## Sus scrofa XP_013854004.1 – EH domain-containing protein 2

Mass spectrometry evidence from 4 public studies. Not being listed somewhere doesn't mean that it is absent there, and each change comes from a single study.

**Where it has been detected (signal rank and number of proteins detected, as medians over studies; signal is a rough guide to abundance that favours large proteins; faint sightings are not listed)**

- skeletal muscle (thigh) — #320 of 1700 (1 study)
- skeletal muscle (upper arm) — #360 of 1600 (1 study)
- muscle satellite cells — #500 of 2700 (1 study)
- heart — #360 of 1300 (2 studies, 280 to 440)
- skeletal muscle — #450 of 1800 (2 studies, 340 to 550)
- mandibular alveolar bone — #280 of 400 (1 study)
- biceps femoris muscle — #430 of 910 (1 study)